== LOC100776777 (Acetyl-CoA C-acetyltransferase), Glycine max ==

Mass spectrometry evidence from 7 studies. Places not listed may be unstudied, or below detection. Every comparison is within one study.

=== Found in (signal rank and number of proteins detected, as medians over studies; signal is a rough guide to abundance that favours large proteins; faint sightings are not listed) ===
  radicle — rank 170 of 3100 (1 study)
  root — rank 250 of 5500 (1 study)
  leaf — rank 620 of 4500 (2 studies, 480 to 770)
  tofu — rank 470 of 1300 (1 study)
  seed — rank 800 of 3500 (1 study)
  miso (microbial community with Glycine max) — rank 500 of 1200 (1 study)
  alternative protein food — rank 1200 of 4300 (1 study)